Inositol 1,4,5-triphosphate receptor associated 2 (Irag2) in Rattus norvegicus

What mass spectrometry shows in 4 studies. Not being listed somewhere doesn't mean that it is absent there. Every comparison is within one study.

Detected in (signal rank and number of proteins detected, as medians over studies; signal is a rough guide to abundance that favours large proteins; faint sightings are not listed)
• NR8383 cells  rank 2500 of 6000 (1 study)
• lung  rank 3600 of 7600 (2 studies, 3200 to 4100)
• glomerulus  rank 3800 of 6200 (1 study)
• kidney tubules  rank 4000 of 5900 (1 study)